Title: 20alpha-Hydroxyprogesterone

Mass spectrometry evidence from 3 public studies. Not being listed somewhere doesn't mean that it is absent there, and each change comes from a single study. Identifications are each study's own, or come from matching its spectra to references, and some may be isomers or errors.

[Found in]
* small intestine contents (Mus musculus) [1 study]
* blood plasma (Mus musculus) [1 study]
* blood serum (Mus musculus) [1 study]

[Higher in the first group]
* serum of 6-week-old female CB-17 SCID mice; high-fat diet vs normal diet: 2.2× (n=5)